# ZMO0339 (Phosphomannomutase) in Zymomonas mobilis

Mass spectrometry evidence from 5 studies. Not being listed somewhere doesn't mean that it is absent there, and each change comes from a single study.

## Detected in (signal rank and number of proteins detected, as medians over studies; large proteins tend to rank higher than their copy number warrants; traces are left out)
• cultured cells | rank 99 of 1500 (5 studies, 96 to 120)

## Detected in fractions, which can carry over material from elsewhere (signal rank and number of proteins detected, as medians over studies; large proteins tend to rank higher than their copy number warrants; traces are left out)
• cultured cells, culture medium | rank 140 of 1200 (1 study)

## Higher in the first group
• aerobic vs anaerobic growth, rich medium, growth phase, in Zymomonas mobilis ZM4 cells grown in rich medium with glucose: 1.8× (n=3)
• aerobic vs anaerobic growth, rich medium, stationary phase, in Zymomonas mobilis ZM4 cells grown in rich medium with glucose: 1.7× (n=3)
• 0.15 M isobutanol vs untreated minimal medium, in Zymomonas mobilis ZM4 cultures grown anaerobically: 1.5× (n=4)